**Protein content of whole wild-type Caenorhabditis elegans young adults (1 to 254 of 5088)**

Wild-type (N2) Caenorhabditis elegans were synchronized as L1 larvae and grown on standard nematode plates seeded with E. coli until roughly the young adult stage. Whole worms were then lysed and their proteins measured by label-free data-independent mass spectrometry. These untreated animals serve as the baseline for a study of how metformin protects worms against hydrogen peroxide-producing oral streptococci.

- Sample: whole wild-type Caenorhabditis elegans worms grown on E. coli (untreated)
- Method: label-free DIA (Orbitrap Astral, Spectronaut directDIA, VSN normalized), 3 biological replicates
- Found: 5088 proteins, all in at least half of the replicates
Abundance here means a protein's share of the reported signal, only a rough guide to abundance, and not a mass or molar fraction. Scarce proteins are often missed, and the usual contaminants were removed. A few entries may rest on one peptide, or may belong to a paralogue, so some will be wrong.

rank	gene name	description	amount (%)
1	act-1/act-3/act-4	Actin-1	1.9
2	eef-1A.1	Elongation factor 1-alpha	1.9
3	lev-11	Tropomyosin isoforms a/b/d/f	1.7
4	ahcy-1	Adenosylhomocysteinase	1.3
5	atp-1	ATP synthase subunit alpha, mitochondrial	1.3
6	rps-18	Small ribosomal subunit protein uS13	1
7	vit-5	Vitellogenin-5	0.92
8	unc-15	Paramyosin	0.9
9	mlc-3	Myosin, essential light chain	0.9
10	rps-4	Small ribosomal subunit protein eS4	0.81
11	his-1	Histone H4	0.81
12	rpl-14	Large ribosomal subunit protein eL14	0.68
13	rpl-6	Large ribosomal subunit protein eL6	0.62
14	ant-1.1	ADP/ATP translocase	0.62
15	hsp-1	Heat shock protein hsp-1	0.62
16	rps-19	Small ribosomal subunit protein eS19	0.61
17	rpl-13	Large ribosomal subunit protein eL13	0.61
18	rpl-36	Large ribosomal subunit protein eL36	0.58
19	vit-2	Vitellogenin-2	0.56
20	rpl-5	Large ribosomal subunit protein uL18	0.55
21	vdac-1	Probable voltage-dependent anion-selective channel	0.55
22	rps-25	Small ribosomal subunit protein eS25	0.54
23	mdh-2	Malate dehydrogenase, mitochondrial	0.54
24	rpl-8	Large ribosomal subunit protein uL2	0.53
25	rpl-23A.2	Large ribosomal subunit protein uL23B	0.53
26	rplp-0	Large ribosomal subunit protein uL10	0.52
27	F46H5.3	Probable arginine kinase F46H5.3	0.51
28	gpd-2/gpd-3	Glyceraldehyde-3-phosphate dehydrogenase 2	0.51
29	par-5	14-3-3-like protein 1	0.5
30	rps-10	Plectin/S10 N-terminal domain-containing protein	0.5
31	eef-1B.1	Probable elongation factor 1-beta/1-delta 1	0.49
32	lec-1	32 kDa beta-galactoside-binding lectin	0.49
33	rps-8	Small ribosomal subunit protein eS8	0.49
34	ndk-1	Nucleoside diphosphate kinase	0.49
35	lbp-6	Fatty acid-binding protein homolog 6	0.48
36	rps-3A	Small ribosomal subunit protein eS1	0.48
37	rps-28	Small ribosomal subunit protein eS28	0.47
38	vit-6	Vitellogenin-6	0.46
39	ech-6	Probable enoyl-CoA hydratase, mitochondrial	0.44
40	alh-8	Probable methylmalonate-semialdehyde/malonate-semialdehyde dehydrogenase [acylating], mitochondrial	0.44
41	rpl-19	Large ribosomal subunit protein eL19	0.43
42	rpl-12	Large ribosomal subunit protein uL11	0.43
43	rpl-10L	Large ribosomal subunit protein uL16	0.42
44	rps-2	Small ribosomal subunit protein uS5	0.42
45	far-2	Fatty-acid and retinol-binding protein 2	0.42
46	rpl-27	Large ribosomal subunit protein eL27	0.41
47	clik-1	Calponin-like protein OV9M	0.41
48	rpl-4	Large ribosomal subunit protein uL4	0.41
49	far-1	Fatty-acid and retinol-binding protein 1	0.41
50	rpl-22	Large ribosomal subunit protein eL22	0.4
51	mlc-1	Myosin regulatory light chain 1	0.38
52	hsp-90	Heat shock protein 90	0.38
53	ucr-1	Cytochrome b-c1 complex subunit 1, mitochondrial	0.37
54	ubq-1/ubq-2	Polyubiquitin-A	0.37
55	rack-1	Small ribosomal subunit protein RACK1	0.37
56	unc-54	Myosin-4	0.37
57	rps-9	Small ribosomal subunit protein uS4	0.37
58	vha-12	V-type proton ATPase subunit B 1	0.37
59	tba-1	Tubulin alpha chain	0.36
60	eef-1B.2	Probable elongation factor 1-beta/1-delta 2	0.36
61	cyc-2.1	Cytochrome c 2.1	0.35
62	cpn-3	Calponin-homology (CH) domain-containing protein	0.34
63	rps-7	Small ribosomal subunit protein eS7	0.34
64	his-2	Histone H3	0.34
65	rpl-26	Large ribosomal subunit protein uL24	0.31
66	aldo-2	Fructose-bisphosphate aldolase 2	0.31
67	rpl-31	Large ribosomal subunit protein eL31	0.31
68	rpl-3	Large ribosomal subunit protein uL3	0.31
69	rpl-35	Large ribosomal subunit protein uL29	0.31
70	rpl-7A	Large ribosomal subunit protein eL8	0.3
71	atp-2	ATP synthase subunit beta, mitochondrial	0.3
72	rps-24	Small ribosomal subunit protein eS24	0.3
73	rps-3	Small ribosomal subunit protein uS3	0.3
74	eef-2	Elongation factor 2	0.3
75	rps-23	Small ribosomal subunit protein uS12	0.3
76	rps-13	Small ribosomal subunit protein uS15	0.29
77	rps-16	Small ribosomal subunit protein uS9	0.29
78	unc-27	Troponin I 2	0.29
79	rpl-18	Large ribosomal subunit protein eL18	0.28
80	rpl-9	Large ribosomal subunit protein uL6	0.28
81	his-11/his-41/his-48/…	Histone H2B 1	0.28
82	rps-6	Small ribosomal subunit protein eS6	0.26
83	icd-1	Transcription factor BTF3 homolog	0.26
84	fib-1	rRNA 2'-O-methyltransferase fibrillarin	0.26
85	acp-1	Putative acid phosphatase 1	0.25
86	vit-4	Vitellogenin-4	0.25
87	rpl-7	Large ribosomal subunit protein uL30	0.24
88	gpd-4	Glyceraldehyde-3-phosphate dehydrogenase 4	0.24
89	hpo-18	ATP synthase subunit epsilon, mitochondrial	0.24
90	rpl-21	Large ribosomal subunit protein eL21	0.23
91	rps-20	Small ribosomal subunit protein uS10	0.23
92	rpl-34	Large ribosomal subunit protein eL34	0.22
93	ifb-1	Intermediate filament protein ifb-1	0.22
94	rps-14	Small ribosomal subunit protein uS11	0.22
95	enol-1	Enolase	0.22
96	mup-2	Troponin T	0.22
97	fipr-21	FIP (Fungus-Induced Protein) Related	0.21
98	ftt-2	14-3-3-like protein 2	0.21
99	CELE_Y22D7AL.10	10 kDa heat shock protein, mitochondrial	0.21
100	dct-16	DAF-16/FOXO Controlled, germline Tumor affecting	0.21
101	pdi-3	Protein disulfide-isomerase	0.21
102	act-5	Actin	0.2
103	nap-1	Nucleosome assembly protein 1-like 1	0.2
104	tnt-2	Troponin T	0.19
105	hsp-4	Endoplasmic reticulum chaperone BiP homolog	0.19
106	atp-5	ATP synthase subunit d, mitochondrial	0.19
107	lec-2	Galectin domain-containing protein	0.19
108	tbb-2	Tubulin beta-2 chain	0.19
109	cyn-7	Peptidyl-prolyl cis-trans isomerase 7	0.19
110	cdc-48.2	Transitional endoplasmic reticulum ATPase homolog 2	0.19
111	sip-1	Stress-induced protein 1	0.19
112	rpl-17	Large ribosomal subunit protein uL22	0.19
113	rps-0	Small ribosomal subunit protein uS2	0.19
114	icd-2	Nascent polypeptide-associated complex subunit alpha	0.18
115	eef-1G	Probable elongation factor 1-gamma	0.18
116	vit-3	Vitellogenin-3	0.18
117	vha-8	V-type proton ATPase subunit E	0.18
118	pfn-1	Profilin-1	0.18
119	unc-87	Protein unc-87	0.18
120	pck-2	phosphoenolpyruvate carboxykinase (GTP)	0.18
121	rpl-23	Large ribosomal subunit protein uL14	0.18
122	dim-1	Disorganized muscle protein 1	0.18
123	rps-15a	Ribosomal Protein, Small subunit	0.17
124	F27D4.1	Probable electron transfer flavoprotein subunit alpha, mitochondrial	0.17
125	cey-2	CSD domain-containing protein	0.17
126	hsp-60	Chaperonin homolog Hsp-60, mitochondrial	0.17
127	F58F12.1	ATP synthase subunit delta, mitochondrial	0.17
128	CELE_ZC247.1	63 kDa sperm flagellar membrane protein	0.17
129	rpl-13A	Large ribosomal subunit protein uL13	0.17
130	rplp-2.1	Large ribosomal subunit protein P2	0.17
131	sod-1	Superoxide dismutase [Cu-Zn]	0.17
132	atp-3	ATP synthase subunit O, mitochondrial	0.17
133	atp-4	ATP synthase-coupling factor 6, mitochondrial	0.16
134	srlf-1	SXP/RAL-2 family protein Ani s 5-like cation-binding domain-containing protein	0.16
135	rps-17	Small ribosomal subunit protein eS17	0.16
136	inf-1	Eukaryotic initiation factor 4A	0.15
137	tct-1	Translationally-controlled tumor protein homolog	0.15
138	alh-1	Aldehyde dehydrogenase domain-containing protein	0.15
139	isp-1	Cytochrome b-c1 complex subunit Rieske, mitochondrial	0.15
140	prdx-2	Peroxiredoxin prdx-2	0.14
141	pud-2.1	Up-regulated in Daf-2 domain-containing protein	0.14
142	pyp-1	Inorganic pyrophosphatase 1	0.14
143	lmn-1	Lamin-1	0.14
144	vha-13	V-type proton ATPase catalytic subunit A	0.14
145	ant-1.4	ADP/ATP translocase	0.14
146	phb-1	Mitochondrial prohibitin complex protein 1	0.14
147	C07D8.6	NADP-dependent oxidoreductase domain-containing protein	0.14
148	aco-2	Probable aconitate hydratase, mitochondrial	0.14
149	rpl-30	Large ribosomal subunit protein eL30	0.14
150	hsp-3	Heat shock 70 kDa protein C	0.14
151	pmt-2	Phosphoethanolamine N-methyltransferase 2	0.13
152	cyn-5	Peptidyl-prolyl cis-trans isomerase 5	0.13
153	rpl-24	Large ribosomal subunit protein eL24	0.13
154	pdha-1	Probable pyruvate dehydrogenase E1 component subunit alpha, mitochondrial	0.13
155	idha-1	Probable isocitrate dehydrogenase [NAD] subunit alpha, mitochondrial	0.13
156	crt-1	Calreticulin	0.13
157	gtbp-1	Ras GTPase-activating protein-binding protein gtbp-1	0.13
158	rps-26	Small ribosomal subunit protein eS26	0.13
159	vig-1	Hyaluronan/mRNA-binding protein domain-containing protein	0.13
160	CELE_Y59E9AR.1	Major sperm protein	0.13
161	rsp-3	Probable splicing factor, arginine/serine-rich 3	0.13
162	rpl-10a	Large ribosomal subunit protein uL1	0.12
163	cox-6b	Cytochrome oxidase c subunit VIb	0.12
164	mdh-1	Malate dehydrogenase, cytoplasmic	0.12
165	ran-1	GTP-binding nuclear protein ran-1	0.12
166	hsp-6	Heat shock protein hsp-6	0.12
167	ben-1	Tubulin beta chain	0.12
168	pdi-1	Protein disulfide-isomerase 1	0.12
169	his-3	Histone H2A	0.12
170	rplp-1	Large ribosomal subunit protein P1	0.11
171	tsn-1	Staphylococcal nuclease domain-containing protein 1	0.11
172	cts-1	Probable citrate synthase, mitochondrial	0.11
173	gdh-1	Glutamate dehydrogenase	0.11
174	hphd-1	Hydroxyacid-oxoacid transhydrogenase, mitochondrial	0.11
175	gsr-1	Glutathione reductase, mitochondrial	0.11
176	rpl-39	Large ribosomal subunit protein eL39	0.11
177	lea-1	Plant Late Embryo Abundant (LEA) related	0.11
178	cct-2	T-complex protein 1 subunit beta	0.11
179	mel-32	Serine hydroxymethyltransferase	0.11
180	F01G4.6	Phosphate carrier protein, mitochondrial	0.11
181	sams-1	Probable S-adenosylmethionine synthase 1	0.11
182	aldo-1	Fructose-bisphosphate aldolase 1	0.11
183	calu-1	Calumenin-like protein	0.11
184	mua-6	Intermediate filament protein ifa-2	0.11
185	ttr-16	Transthyretin-like protein 16	0.1
186	CELE_F23C8.5	Electron transfer flavoprotein subunit beta	0.1
187	smo-1	Small ubiquitin-related modifier	0.1
188	lec-6	Galectin	0.1
189	fum-1	Probable fumarate hydratase, mitochondrial	0.1
190	idh-1	Isocitrate dehydrogenase	0.1
191	dlat-1	Dihydrolipoyllysine-residue acetyltransferase component of pyruvate dehydrogenase complex, mitochondrial	0.1
192	pdi-2	Protein disulfide-isomerase 2	0.1
193	F37C4.5	Protein F37C4.5	0.1
194	acer-1	Acetyl-CoA hydrolase	0.1
195	CELE_T23E7.2	Aggrecan core protein	0.1
196	tufm-1	Elongation factor Tu, mitochondrial	0.099
197	vit-1	Vitellogenin-1	0.099
198	sti-1	Stress-induced-phosphoprotein 1	0.098
199	pyk-1	Pyruvate kinase	0.097
200	adk-1	Adenosine kinase	0.095
201	nuo-5	NADH-ubiquinone oxidoreductase 75 kDa subunit, mitochondrial	0.094
202	rpl-15	Large ribosomal subunit protein eL15	0.094
203	tkt-1	transketolase	0.093
204	got-2.2	Aspartate aminotransferase	0.093
205	nasp-2	Tetratricopeptide SHNi-TPR domain-containing protein	0.092
206	ola-1	Obg-like ATPase 1	0.091
207	vgln-1	K Homology domain-containing protein	0.091
208	cey-4	CSD domain-containing protein	0.091
209	nex-1	Annexin	0.089
210	sgt-1	SGTA homodimerisation domain-containing protein	0.089
211	CELE_Y69A2AR.18	ATP synthase subunit gamma, mitochondrial	0.088
212	hel-1	Spliceosome RNA helicase DDX39B homolog	0.088
213	cey-3	CSD domain-containing protein	0.086
214	C32F10.8	alanine transaminase	0.086
215	ifb-2	Intermediate filament protein ifb-2	0.086
216	ifc-2	Intermediate filament protein ifc-2	0.086
217	glh-1	ATP-dependent RNA helicase glh-1	0.086
218	enpl-1	Endoplasmin homolog	0.085
219	nduv-2	Probable NADH dehydrogenase [ubiquinone] flavoprotein 2, mitochondrial	0.085
220	CELE_Y71F9AL.9	CUE domain-containing protein	0.084
221	clec-63	C-type LECtin	0.084
222	rpl-35A	Large ribosomal subunit protein eL33	0.083
223	CELE_T02G5.7	Acetyl-CoA C-acetyltransferase	0.083
224	icl-1	Bifunctional glyoxylate cycle protein	0.082
225	lec-5	Galectin	0.081
226	acdh-1	Short/branched chain specific acyl-CoA dehydrogenase, mitochondrial	0.08
227	let-754	Adenylate kinase	0.079
228	acaa-2	3-ketoacyl-CoA thiolase, mitochondrial	0.079
229	upb-1	CN hydrolase domain-containing protein	0.079
230	rps-11	Small ribosomal subunit protein uS17	0.078
231	tald-1	Transaldolase	0.077
232	tpi-1	Triosephosphate isomerase	0.077
233	hrpr-1	RRM domain-containing protein	0.076
234	ssb-1	Lupus La protein	0.076
235	fln-1	Calponin-homology (CH) domain-containing protein	0.076
236	rpl-23A.1	Large ribosomal subunit protein uL23A	0.075
237	lbp-2	Fatty acid-binding protein homolog 2	0.075
238	sec-61.b	Protein transport protein Sec61 subunit beta	0.075
239	lap-2	Putative aminopeptidase W07G4.4	0.074
240	kat-1	Acetyl-CoA acetyltransferase homolog, mitochondrial	0.074
241	car-1	Protein LSM14 homolog car-1	0.074
242	mif-2	MIF-like protein mif-2	0.074
243	npa-1	Nematode polyprotein allergen related, post-translationnally cleaved, the diverse 14.5 kDa cleavage products bind lipids and retinol (164.6 kD) (Npa-1)	0.074
244	pck-1	phosphoenolpyruvate carboxykinase (GTP)	0.073
245	prdx-3	Probable peroxiredoxin prdx-3	0.073
246	C35B1.5	Thioredoxin domain-containing protein	0.073
247	sdha-1	Succinate dehydrogenase [ubiquinone] flavoprotein subunit, mitochondrial	0.073
248	ard-1	3-hydroxyacyl-CoA dehydrogenase type-2	0.073
249	nlt-1	Non-specific lipid-transfer protein-like 1	0.072
250	pab-1	Polyadenylate-binding protein	0.072
251	CELE_T02H6.11	Cytochrome b-c1 complex subunit 7	0.072
252	lbp-1	Fatty acid-binding protein homolog 1	0.071
253	pas-5	Proteasome subunit alpha type-5	0.071
254	gta-1	Probable 4-aminobutyrate aminotransferase, mitochondrial	0.07

Muscle structural proteins (actin, tropomyosin, paramyosin and myosin light chains), translation elongation factors and many ribosomal proteins dominate the top of the list, as expected for a whole nematode rich in body-wall muscle. Several vitellogenins rank highly, reflecting yolk made in the adult intestine for the developing oocytes.